# Gallus gallus ENAH WH1 domain-containing protein

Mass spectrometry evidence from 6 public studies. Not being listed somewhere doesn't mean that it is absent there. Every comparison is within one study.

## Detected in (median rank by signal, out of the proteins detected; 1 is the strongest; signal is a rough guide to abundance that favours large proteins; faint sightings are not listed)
chondrogenic micromass culture; no. 620 of 5900 (1 study)
brain; no. 990 of 6300 (1 study)
midbrain; no. 1100 of 5800 (1 study)
liver; no. 2900 of 5300 (1 study)
bursa of Fabricius (Gallus gallus with Reticuloendotheliosis virus); no. 3800 of 5600 (1 study)

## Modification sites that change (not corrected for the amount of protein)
T468 phosphorylation (F6QJK6): diapause (cold storage at 16 °C for about a week) vs fresh, in chicken embryos (blastoderm): 2.1-fold lower (n=3)